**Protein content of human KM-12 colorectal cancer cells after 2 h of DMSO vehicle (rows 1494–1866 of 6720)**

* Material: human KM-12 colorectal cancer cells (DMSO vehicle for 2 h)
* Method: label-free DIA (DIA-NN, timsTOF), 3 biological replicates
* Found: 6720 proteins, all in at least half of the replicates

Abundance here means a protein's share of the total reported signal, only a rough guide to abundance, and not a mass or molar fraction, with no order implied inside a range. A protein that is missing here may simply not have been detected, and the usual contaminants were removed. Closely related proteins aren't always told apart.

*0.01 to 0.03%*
symbol	name
ABHD11	sn-1-specific diacylglycerol lipase ABHD11
ACACA	Acetyl-CoA carboxylase 1
ACADM	Medium-chain specific acyl-CoA dehydrogenase, mitochondrial
ACTL6A	Actin-like protein 6A
AKT1S1	Proline-rich AKT1 substrate 1
ANXA7	Annexin A7
AP1S3	AP-1 complex subunit sigma-3
AP3S1	AP-3 complex subunit sigma-1
APMAP	Adipocyte plasma membrane-associated protein
ARHGEF12	Rho guanine nucleotide exchange factor 12
ARHGEF2	Rho guanine nucleotide exchange factor 2
ASS1	Argininosuccinate synthase
ATAD1	Outer mitochondrial transmembrane helix translocase
ATP2B1	Plasma membrane calcium-transporting ATPase 1
ATP6V1E1	V-type proton ATPase subunit E 1
BAG2	BAG family molecular chaperone regulator 2
BCCIP	BRCA2 and CDKN1A-interacting protein
BOLA2	BolA-like protein 2
CAMK2D	Calcium/calmodulin-dependent protein kinase type II subunit delta
CAPG	Macrophage-capping protein
CARMIL1	F-actin-uncapping protein LRRC16A
CBX5	Chromobox protein homolog 5
CCNA2	Cyclin-A2
CD2BP2	CD2 antigen cytoplasmic tail-binding protein 2
CDH1	Cadherin-1
CHMP5	Charged multivesicular body protein 5
CHORDC1	Cysteine and histidine-rich domain-containing protein 1
CHTOP	Chromatin target of PRMT1 protein
CLDN3	Claudin-3
CLINT1	Clathrin interactor 1
CLUH	Clustered mitochondria protein homolog
CNOT9	CCR4-NOT transcription complex subunit 9
CNPY2	Protein canopy homolog 2
COG1	Conserved oligomeric Golgi complex subunit 1
COX7B	Cytochrome c oxidase subunit 7B, mitochondrial
CPD	Carboxypeptidase D
CSK	Tyrosine-protein kinase CSK
CSTF2T	Cleavage stimulation factor subunit 2 tau variant
CTPS1	CTP synthase 1
CUL3	Cullin-3
DBNL	Drebrin-like protein
DCTN2	Dynactin subunit 2
DDX24	ATP-dependent RNA helicase DDX24
DDX50	ATP-dependent RNA helicase DDX50
DDX51	ATP-dependent RNA helicase DDX51
DDX52	Probable ATP-dependent RNA helicase DDX52
DENR	Density-regulated protein
DPM1	Dolichol-phosphate mannosyltransferase subunit 1
DPY19L1	Protein C-mannosyl-transferase DPY19L1
DUT	Deoxyuridine 5'-triphosphate nucleotidohydrolase, mitochondrial
DYNC1LI1	Cytoplasmic dynein 1 light intermediate chain 1
EEF1A2	Elongation factor 1-alpha 2
EIF2D	Eukaryotic translation initiation factor 2D
ELMO3	Engulfment and cell motility protein 3
EPB41	Protein 4.1
EXOSC4	Exosome complex component RRP41
EXOSC5	Exosome complex component RRP46
EXOSC7	Exosome complex component RRP42
EXOSC9	Exosome complex component RRP45
FAM133B	Protein FAM133B
FANCD2	Fanconi anemia group D2 protein
FERMT1	Fermitin family homolog 1
FHL2	Four and a half LIM domains protein 2
GABARAPL2	Gamma-aminobutyric acid receptor-associated protein-like 2
GAS2L3	GAS2-like protein 3
GEMIN5	Gem-associated protein 5
GIGYF2	GRB10-interacting GYF protein 2
GLRX3	Glutaredoxin-3
GLS	Glutaminase kidney isoform, mitochondrial
GLYR1	Cytokine-like nuclear factor N-PAC
GNAI1	Guanine nucleotide-binding protein G(i) subunit alpha-1
GOLGA3	Golgin subfamily A member 3
GPX2	Glutathione peroxidase 2
GRB2	Growth factor receptor-bound protein 2
GSPT1	Eukaryotic peptide chain release factor GTP-binding subunit ERF3A
HDGFL2	Hepatoma-derived growth factor-related protein 2
HEATR3	HEAT repeat-containing protein 3
HIGD1A	HIG1 domain family member 1A, mitochondrial
HMOX2	Heme oxygenase 2
HSP90AA4P	Putative heat shock protein HSP 90-alpha A4
HSP90AB4P	Putative heat shock protein HSP 90-beta 4
HSPB1	Heat shock protein beta-1
HUWE1	E3 ubiquitin-protein ligase HUWE1
IFI35	Interferon-induced 35 kDa protein
IFRD2	Interferon-related developmental regulator 2
ILK	Scaffold protein ILK
ILKAP	Integrin-linked kinase-associated serine/threonine phosphatase 2C
INTS13	Integrator complex subunit 13
INTS2	Integrator complex subunit 2
IQGAP2	Ras GTPase-activating-like protein IQGAP2
KGD4	Alpha-ketoglutarate dehydrogenase component 4
KIF11	Kinesin-like protein KIF11
KRTCAP2	Dolichyl-diphosphooligosaccharide--protein glycosyltransferase subunit KCP2
LAMTOR3	Ragulator complex protein LAMTOR3
LAP3	Cytosol aminopeptidase
LEMD3	Inner nuclear membrane protein Man1
LETM1	Mitochondrial proton/calcium exchanger protein
LIG3	DNA ligase 3
LMAN1	Protein ERGIC-53
LPCAT3	Lysophospholipid acyltransferase 5
LSR	Lipolysis-stimulated lipoprotein receptor
MAGT1	Dolichyl-diphosphooligosaccharide--protein glycosyltransferase subunit MAGT1
MEPCE	7SK snRNA methylphosphate capping enzyme
MET	Hepatocyte growth factor receptor
MFAP1	Microfibrillar-associated protein 1
MRE11	Double-strand break repair protein MRE11
MRPL18	Large ribosomal subunit protein uL18m
MRPL23	Large ribosomal subunit protein uL23m
MRPL24	Large ribosomal subunit protein uL24m
MRPL28	Large ribosomal subunit protein bL28m
MRPL38	Large ribosomal subunit protein mL38
MRPL40	Large ribosomal subunit protein mL40
MRPL46	Large ribosomal subunit protein mL46
MRPS16	Small ribosomal subunit protein bS16m
MRPS5	Small ribosomal subunit protein uS5m
MSH6	DNA mismatch repair protein Msh6
MT-ND4	NADH-ubiquinone oxidoreductase chain 4
MYG1	MYG1 exonuclease
NAA35	N-alpha-acetyltransferase 35, NatC auxiliary subunit
NANS	N-acetylneuraminate-9-phosphate synthase
NDUFA10	NADH dehydrogenase [ubiquinone] 1 alpha subcomplex subunit 10, mitochondrial
NDUFB3	NADH dehydrogenase [ubiquinone] 1 beta subcomplex subunit 3
NDUFB5	NADH dehydrogenase [ubiquinone] 1 beta subcomplex subunit 5, mitochondrial
NELFA	Negative elongation factor A
NELFCD	Negative elongation factor C/D
NIBAN2	Protein Niban 2
NIPSNAP1	Protein NipSnap homolog 1
NNT	NAD(P) transhydrogenase, mitochondrial
NOL7	U3 small nucleolar RNA-associated protein NOL7
NOP9	Nucleolar protein 9
NTMT1	N-terminal Xaa-Pro-Lys N-methyltransferase 1
NUFIP2	FMR1-interacting protein NUFIP2
PACSIN2	Protein kinase C and casein kinase substrate in neurons protein 2
PAK1IP1	p21-activated protein kinase-interacting protein 1
PAK4	Serine/threonine-protein kinase PAK 4
PBK	Lymphokine-activated killer T-cell-originated protein kinase
PFDN2	Prefoldin subunit 2
PHAX	Phosphorylated adapter RNA export protein
PHF14	PHD finger protein 14
PICALM	Phosphatidylinositol-binding clathrin assembly protein
PLAA	Phospholipase A-2-activating protein
PNO1	RNA-binding protein PNO1
POLR1B	DNA-directed RNA polymerase I subunit RPA2
POLR1F	DNA-directed RNA polymerase I subunit RPA43
PPCS	Phosphopantothenate--cysteine ligase
PPIL1	Peptidyl-prolyl cis-trans isomerase-like 1
PQBP1	Polyglutamine-binding protein 1
PREB	Guanine nucleotide-exchange factor SEC12
PRP4K	Serine/threonine-protein kinase PRP4 homolog
PRRC2A	Protein PRRC2A
PSMA3	Proteasome subunit alpha type-3
PUS1	Pseudouridylate synthase 1 homolog
PYGL	Glycogen phosphorylase, liver form
RAB21	Ras-related protein Rab-21
RAD50	DNA repair protein RAD50
RALA	Ras-related protein Ral-A
RBM42	RNA-binding protein 42
RCN1	Reticulocalbin-1
RFC3	Replication factor C subunit 3
RHOT2	Mitochondrial Rho GTPase 2
RPL36A	Large ribosomal subunit protein eL42
RRP15	RRP15-like protein
RRS1	Ribosome biogenesis regulatory protein homolog
SCAF4	SR-related and CTD-associated factor 4
SCARB1	Scavenger receptor class B member 1
SCP2	Sterol carrier protein 2
SDAD1	Protein SDA1 homolog
SEC23IP	SEC23-interacting protein
SEC31A	Protein transport protein Sec31A
SF3B4	Splicing factor 3B subunit 4
SGF29	SAGA-associated factor 29
SLC4A1AP	Kanadaptin
SLC7A1	High affinity cationic amino acid transporter 1
SLK	STE20-like serine/threonine-protein kinase
SMARCC1	SWI/SNF complex subunit SMARCC1
SNRNP27	U4/U6.U5 small nuclear ribonucleoprotein 27 kDa protein
SOD1	Superoxide dismutase [Cu-Zn]
SPCS3	Signal peptidase complex subunit 3
SQOR	Sulfide:quinone oxidoreductase, mitochondrial
STAU1	Double-stranded RNA-binding protein Staufen homolog 1
SUGT1	Protein SGT1 homolog
TAF9	Transcription initiation factor TFIID subunit 9
TBL1XR1	F-box-like/WD repeat-containing protein TBL1XR1
TES	Testin
THBS2	Thrombospondin-2
THOC1	THO complex subunit 1
TIAL1	Nucleolysin TIAR
TIMM44	Mitochondrial import inner membrane translocase subunit TIM44
TJP1	Tight junction protein 1
TMA7	Translation machinery-associated protein 7
TMED5	Transmembrane emp24 domain-containing protein 5
TRIP12	E3 ubiquitin-protein ligase TRIP12
TRIR	Telomerase RNA component interacting RNase
TSN	Translin
TUBB6	Tubulin beta-6 chain
TWF1	Twinfilin-1
TXLNA	Alpha-taxilin
TXNL1	Thioredoxin-like protein 1
UBR4	E3 ubiquitin-protein ligase UBR4
UGDH	UDP-glucose 6-dehydrogenase
UQCC2	Ubiquinol-cytochrome c reductase complex assembly factor 2
VPS53	Vacuolar protein sorting-associated protein 53 homolog
WASF2	Actin-binding protein WASF2
WDHD1	WD repeat and HMG-box DNA-binding protein 1
WDR33	pre-mRNA 3' end processing protein WDR33
WDR46	WD repeat-containing protein 46
YKT6	Synaptobrevin homolog YKT6
YLPM1	YLP motif-containing protein 1
YTHDF3	YTH domain-containing family protein 3
ZC3HAV1	Zinc finger CCCH-type antiviral protein 1
ZNF638	Zinc finger protein 638

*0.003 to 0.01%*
gene name	protein
ABCF3	ATP-binding cassette sub-family F member 3
ACTR1A	Alpha-centractin
AHCTF1	Protein ELYS
AKAP1	A-kinase anchor protein 1, mitochondrial
AKAP8	A-kinase anchor protein 8
ALKBH5	RNA demethylase ALKBH5
AP1G2	AP-1 complex subunit gamma-like 2
AP3S2	AP-3 complex subunit sigma-2
APOBEC3B	DNA dC->dU-editing enzyme APOBEC-3B
ASCC3	Activating signal cointegrator 1 complex subunit 3
ASDURF	ASNSD1 upstream open reading frame protein
ATP6V1B2	V-type proton ATPase subunit B, brain isoform
BACC1	BPTF-associated chromatin complex component 1
BDH1	D-beta-hydroxybutyrate dehydrogenase, mitochondrial
BRD4	Bromodomain-containing protein 4
CAB39	Calcium-binding protein 39
CBR1	Carbonyl reductase [NADPH] 1
CCDC137	Coiled-coil domain-containing protein 137
CCDC86	Coiled-coil domain-containing protein 86
CDC123	Translation initiation factor eIF2 assembly protein
CDK9	Cyclin-dependent kinase 9
CEMIP2	Cell surface hyaluronidase CEMIP2
CENPV	Centromere protein V
CHD2	Chromodomain-helicase-DNA-binding protein 2
CNOT2	CCR4-NOT transcription complex subunit 2
COIL	Coilin
COPS4	COP9 signalosome complex subunit 4
COPS5	COP9 signalosome complex subunit 5
CPOX	Oxygen-dependent coproporphyrinogen-III oxidase, mitochondrial
CPSF2	Cleavage and polyadenylation specificity factor subunit 2
CUL1	Cullin-1
CWC22	Pre-mRNA-splicing factor CWC22 homolog
CWC25	Pre-mRNA-splicing factor CWC25 homolog
CYRIB	CYFIP-related Rac1 interactor B
DCUN1D5	DCN1-like protein 5
DHX16	Pre-mRNA-splicing factor ATP-dependent RNA helicase DHX16
DHX33	ATP-dependent RNA helicase DHX33
DIABLO	Diablo IAP-binding mitochondrial protein
DNAJC13	DnaJ homolog subfamily C member 13
DNTTIP1	Deoxynucleotidyltransferase terminal-interacting protein 1
DNTTIP2	Deoxynucleotidyltransferase terminal-interacting protein 2
ECI1	Enoyl-CoA delta isomerase 1, mitochondrial
EED	Polycomb protein EED
EHHADH	Peroxisomal bifunctional enzyme
ELP3	Elongator complex protein 3
EPS15L1	Epidermal growth factor receptor substrate 15-like 1
EXOSC3	Exosome complex component RRP40
FASTKD2	FAST kinase domain-containing protein 2, mitochondrial
FH	Fumarate hydratase, mitochondrial
FIBP	Acidic fibroblast growth factor intracellular-binding protein
GEMIN4	Gem-associated protein 4
GNL3L	Guanine nucleotide-binding protein-like 3-like protein
GNPNAT1	Glucosamine 6-phosphate N-acetyltransferase
GOT1	Aspartate aminotransferase, cytoplasmic
GPALPP1	GPALPP motifs-containing protein 1
GSTK1	Glutathione S-transferase kappa 1
GTF2F2	General transcription factor IIF subunit 2
GTF3C2	General transcription factor 3C polypeptide 2
GTF3C3	General transcription factor 3C polypeptide 3
HACD3	Very-long-chain (3R)-3-hydroxyacyl-CoA dehydratase 3
HEXB	Beta-hexosaminidase subunit beta
HIBADH	3-hydroxyisobutyrate dehydrogenase, mitochondrial
IARS2	Isoleucine--tRNA ligase, mitochondrial
IDH3A	Isocitrate dehydrogenase [NAD] subunit alpha, mitochondrial
IKBIP	Inhibitor of nuclear factor kappa-B kinase-interacting protein
IL18	Interleukin-18
ISOC1	Isochorismatase domain-containing protein 1
KIF23	Kinesin-like protein KIF23
KLF5	Krueppel-like factor 5
MACF1	Microtubule-actin cross-linking factor 1, isoforms 1/2/3/4/5
MAK16	Protein MAK16 homolog
MAP2K3	Dual specificity mitogen-activated protein kinase kinase 3
MAP7	Ensconsin
MBNL1	Muscleblind-like protein 1
MED16	Mediator of RNA polymerase II transcription subunit 16
MED25	Mediator of RNA polymerase II transcription subunit 25
MMUT	Methylmalonyl-CoA mutase, mitochondrial
MORF4L1	Mortality factor 4-like protein 1
MPDU1	Mannose-P-dolichol utilization defect 1 protein
MRPL13	Large ribosomal subunit protein uL13m
MRPL48	Large ribosomal subunit protein mL48
MRPL49	Large ribosomal subunit protein mL49
MT-CO1	Cytochrome c oxidase subunit 1
MTAP	S-methyl-5'-thioadenosine phosphorylase
NAP1L4	Nucleosome assembly protein 1-like 4
NHSL3	NHS-like protein 3
NPEPPS	Puromycin-sensitive aminopeptidase
NUSAP1	Nucleolar and spindle-associated protein 1
OGT	UDP-N-acetylglucosamine--peptide N-acetylglucosaminyltransferase 110 kDa subunit
OXA1L	Mitochondrial inner membrane protein OXA1L
PBRM1	Protein polybromo-1
PCK2	Phosphoenolpyruvate carboxykinase [GTP], mitochondrial
PDCD6IP	Programmed cell death 6-interacting protein
PDE12	2',5'-phosphodiesterase 12
PDXDC1	Pyridoxal-dependent decarboxylase domain-containing protein 1
PLEKHA6	Pleckstrin homology domain-containing family A member 6
PLOD1	Procollagen-lysine,2-oxoglutarate 5-dioxygenase 1
POLR2B	DNA-directed RNA polymerase II subunit RPB2
POLR2H	DNA-directed RNA polymerases I, II, and III subunit RPABC3
POMGNT2	Protein O-linked-mannose beta-1,4-N-acetylglucosaminyltransferase 2
POP7	Ribonuclease P protein subunit p20
PPP1R1B	Protein phosphatase 1 regulatory subunit 1B
PPP4C	Serine/threonine-protein phosphatase 4 catalytic subunit
PPT1	Palmitoyl-protein thioesterase 1
PREP	Prolyl endopeptidase
PRIM2	DNA primase large subunit
PRKAA1	5'-AMP-activated protein kinase catalytic subunit alpha-1
PRMT5	Protein arginine N-methyltransferase 5
PRPF3	U4/U6 small nuclear ribonucleoprotein Prp3
PRRC2C	Protein PRRC2C
PSAP	Prosaposin
PSMB7	Proteasome subunit beta type-7
PSPH	Phosphoserine phosphatase
PURA	Transcriptional activator protein Pur-alpha
RAP1A	Ras-related protein Rap-1A
RBBP5	Retinoblastoma-binding protein 5
RBBP7	Histone-binding protein RBBP7
RBM10	RNA-binding protein 10
RCOR1	REST corepressor 1
RFC2	Replication factor C subunit 2
RINT1	RAD50-interacting protein 1
RIOX2	Ribosomal oxygenase 2
RNF20	E3 ubiquitin-protein ligase BRE1A
RNH1	Ribonuclease inhibitor
RRP7A	Ribosomal RNA-processing protein 7 homolog A
RSRC2	Arginine/serine-rich coiled-coil protein 2
SCO1	Protein SCO1 homolog, mitochondrial
SEC24B	Protein transport protein Sec24B
SEC63	Translocation protein SEC63 homolog
SENP3	Sentrin-specific protease 3
SH3BP1	SH3 domain-binding protein 1
SKIC8	Superkiller complex protein 8
SLC27A4	Long-chain fatty acid transport protein 4
SMC2	Structural maintenance of chromosomes protein 2
SMNDC1	Survival of motor neuron-related-splicing factor 30
SNAP23	Synaptosomal-associated protein 23
STK24	Serine/threonine-protein kinase 24
STX7	Syntaxin-7
STXBP3	Syntaxin-binding protein 3
SUN1	SUN domain-containing protein 1
TC2N	Tandem C2 domains nuclear protein
TERF2	Telomeric repeat-binding factor 2
TEX264	Testis-expressed protein 264
TFB1M	Dimethyladenosine transferase 1, mitochondrial
TFG	Protein TFG
TIMM17B	Mitochondrial import inner membrane translocase subunit Tim17-B
TIMM23	Mitochondrial import inner membrane translocase subunit Tim23
TK1	Thymidine kinase, cytosolic
TMTC3	Protein O-mannosyl-transferase TMTC3
TPP2	Tripeptidyl-peptidase 2
TSFM	Elongation factor Ts, mitochondrial
TUBB2A	Tubulin beta-2A chain
TUBGCP2	Gamma-tubulin complex component 2
UBE2S	Ubiquitin-conjugating enzyme E2 S
UCHL5	Ubiquitin carboxyl-terminal hydrolase isozyme L5
URB2	Unhealthy ribosome biogenesis protein 2 homolog
USP9X	Ubiquitin carboxyl-terminal hydrolase 9X
UTP6	U3 small nucleolar RNA-associated protein 6 homolog
VWA8	von Willebrand factor A domain-containing protein 8
WDR82	WD repeat-containing protein 82
XPC	DNA repair protein complementing XP-C cells
YARS2	Tyrosine--tRNA ligase, mitochondrial